**Rattus norvegicus Hoga1 (4-hydroxy-2-oxoglutarate aldolase, mitochondrial)**

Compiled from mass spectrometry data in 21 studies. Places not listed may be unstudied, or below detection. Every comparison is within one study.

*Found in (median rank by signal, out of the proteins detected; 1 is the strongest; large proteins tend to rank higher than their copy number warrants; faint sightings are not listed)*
kidney	no. 67 of 5100 (3 studies, 62 to 84)
kidney tubules	no. 98 of 5900 (1 study)
glomerulus	no. 170 of 6200 (1 study)
liver	no. 170 of 3500 (8 studies, middle half 120 to 310)
primary hepatocytes	no. 170 of 2200 (1 study)
Sertoli cells	no. 380 of 4400 (1 study)
liver microtissues	no. 220 of 880 (1 study)
testis	no. 920 of 4400 (2 studies, 840 to 990)
spermatocytes	no. 1000 of 4300 (1 study)
skeletal muscle	no. 1200 of 3400 (1 study)
spermatids	no. 1400 of 4200 (1 study)
NR8383 cells	no. 2000 of 6000 (1 study)
left atrium	no. 2500 of 5600 (1 study)
right atrium	no. 2500 of 5700 (1 study)
atrial cardiomyocytes	no. 2500 of 4400 (1 study)
right ventricle	no. 3100 of 5300 (1 study)
bone marrow mesenchymal stromal cells	no. 3700 of 7300 (1 study)

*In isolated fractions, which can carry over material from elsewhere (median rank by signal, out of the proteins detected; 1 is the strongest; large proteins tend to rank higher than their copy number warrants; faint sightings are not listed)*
juxtamedullary renal cortex, depleted of abundant proteins	no. 160 of 1500 (1 study)
outer renal cortex, depleted of abundant proteins	no. 160 of 1500 (1 study)
kidney, mitochondria	no. 140 of 810 (1 study)
liver, microsomes	no. 660 of 5400 (1 study)

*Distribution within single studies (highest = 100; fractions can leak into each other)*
kidney 100, testis 5, skeletal muscle 5, lung 1

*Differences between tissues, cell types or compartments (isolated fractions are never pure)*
Rattus norvegicus | brain vs liver | quantified only in liver (n=3)
Rattus norvegicus | tubules vs glomeruli, after ex vivo perifusion | 2.4-fold higher (n=3)
heart tissue of rats | left atrium vs left ventricle | 5.1-fold higher (n=3)
Rattus norvegicus | lung vs kidney | 170-fold lower (n=4)
Rattus norvegicus | leg muscle vs kidney | 14-fold lower (n=4)
Rattus norvegicus | testis vs kidney | 18-fold lower (n=4)
Rattus norvegicus | testis vs liver | 6.4-fold lower (n=3)